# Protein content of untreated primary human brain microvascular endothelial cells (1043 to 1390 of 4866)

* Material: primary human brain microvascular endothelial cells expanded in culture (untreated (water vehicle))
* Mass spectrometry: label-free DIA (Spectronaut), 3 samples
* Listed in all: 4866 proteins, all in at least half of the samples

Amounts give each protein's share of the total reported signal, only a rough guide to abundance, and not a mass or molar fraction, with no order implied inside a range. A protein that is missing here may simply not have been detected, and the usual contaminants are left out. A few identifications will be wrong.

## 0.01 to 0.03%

* ACAD9
* ACADM
* ACTR1A
* ADK
* ADSL
* AIMP1
* AK3
* APEH
* APP
* ARF6
* ARHGAP17
* ARL8B
* ARPC5L
* ASCC3
* ASPH
* ATL3
* ATP1B3
* ATP5D
* ATP5J
* BAG3
* BAX
* BLMH
* BOLA2
* CAPRIN1
* CD151
* CD9
* CDC42BPB
* CDK1
* CDV3
* CEP170
* CHD3
* CLIP1
* CLTB
* CLUH
* CNBP
* CNN2
* COMT
* COPG2
* COX6C
* CRK
* CRTAP
* CSNK2A1
* CTSZ
* CUL1
* CYB5B
* DAB2
* DBNL
* DCTN3
* DDAH1
* DDX23
* DEK
* DFFA
* DHX30
* DKC1
* DNAJC10
* DNAJC13
* DNAJC3
* DPY19L1
* DYNC1LI1
* ECI2
* EDC4
* EIF3H
* EMC1
* EOGT
* EPB41L2
* ETFA
* EXOC4
* F11R
* FAM120A
* FARSA
* FHOD1
* FKBP5
* FKBP9
* GALNT2
* GEMIN5
* GFM1
* GFPT1
* GNA11
* GNAS
* GRB2
* GRHPR
* HDGF
* HPRT1
* IARS2
* IGF2BP1
* IMPDH1
* JAK1
* JUP
* KIF5C
* LIMA1
* LIMS1
* LMAN1
* LSM3
* MAGED2
* MAP1LC3A
* MAP2K1
* MAP4K4
* MAPRE2
* ME1
* MICALL2
* MRPL37
* MTA2
* MTHFD1L
* MYO6
* NAE1
* NAT10
* NCEH1
* NECAP2
* NME1
* NNT
* NPLOC4
* NRDC
* NRP1
* NT5DC2
* NUDT4
* NUMA1
* NUP107
* NUP205
* NUP214
* NUTF2
* OPA1
* P3H3
* PACSIN2
* PDAP1
* PDCD5
* PDCD6
* PDHB
* PES1
* PFKM
* PGAM5
* PHGDH
* PHLDB2
* PNPT1
* PPA2
* PPFIBP1
* PPP1R7
* PPP5C
* PRKACB
* PROSC
* PRPS1
* PSMB3
* PSMB7
* PSMD4
* PSMD9
* PSME3
* PSPC1
* PTBP3
* PTGR1
* PTPA
* PTPN11
* PXN
* RAB14
* RAB18
* RAB1B
* RAB5C
* RABEP2
* RANBP2
* RAP1GDS1
* RBM12
* RBM39
* RDH11
* ROCK2
* RPS23
* S100A16
* SAFB
* SAMHD1
* SCCPDH
* SDCBP
* SDHB
* SEC13
* SEC23IP
* SEC24D
* SF1
* SF3A3
* SH3GLB1
* SH3PXD2B
* SLC25A24
* SMC1A
* SNRNP40
* SNRPA
* SNRPE
* SNTB2
* SNX2
* SNX6
* SRP9
* STAU1
* STT3B
* SUN2
* TARDBP
* TFG
* THOP1
* TIA1
* TM9SF4
* TMED10
* TMED2
* TMEM33
* TPM1
* TRA2B
* TST
* TUBA1C
* UAP1
* UBAP2L
* UBE2M
* UBQLN1
* UCHL5
* UFL1
* UMPS
* USP7
* USP9X
* VPS4B
* WDR77
* XRN2
* ZC3HAV1

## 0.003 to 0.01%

* ACSL4
* ADAM10
* ADD1
* AIFM1
* AIMP2
* AKR7A2
* AMPD2
* AP1G1
* ARHGAP18
* ATG3
* ATP5I
* ATP6V0D1
* BCAR1
* BOP1
* BYSL
* CAPG
* CBX3
* CDC5L
* CIAPIN1
* CNP
* CNTNAP1
* COPS8
* CPNE8
* CPSF6
* CPSF7
* CPT1A
* CSK
* CUL2
* DBI
* DNAJB11
* DNAJC7
* DNMT1
* DRG1
* ECSIT
* EDF1
* EIF3J
* EIF3K
* EPHA2
* ERLIN2
* ESYT2
* FAM98A
* FERMT2
* FXR1
* G3BP2
* GBF1
* GDI1
* GMPPA
* GNL1
* GRPEL1
* GSTK1
* HACD3
* HDAC2
* HMOX2
* HPCAL1
* IPO9
* KPNA3
* KPNA4
* KRT8
* LARP1
* LETM1
* LUC7L2
* MAP1S
* MBNL1
* MCTS1
* MESDC2
* MGST1
* MLEC
* MTAP
* MYDGF
* NDUFB10
* NDUFB4
* NRAS
* OCIAD2
* OSBP
* PAFAH1B3
* PBXIP1
* PCYT1A
* PFDN2
* PFDN6
* PFN2
* PGM1
* PGM2L1
* PIK3C2A
* PLAA
* PLCB3
* PMPCA
* PMPCB
* PMVK
* POLR2A
* POLR2B
* PPM1G
* PPP4R1
* PRPF4
* PSME2
* PTGFRN
* PYGL
* RAB3GAP2
* RAD50
* RAI14
* REXO2
* RGPD3
* RIC8A
* RPS24
* RSL1D1
* SART3
* SERPINE1
* SGTA
* SKIV2L2
* SLC25A13
* SNAP23
* SON
* SPCS2
* SPG20
* SPTLC1
* SQSTM1
* SRP54
* SRP72
* STAG1
* STX12
* STX7
* SUCLA2
* TBL2
* TM9SF3
* TMSB10
* TOMM34
* TOMM70
* TP53I3
* TROVE2
* TSPO
* TXNDC12
* UBTF
* UFC1
* UFD1
* VPS29
* YKT6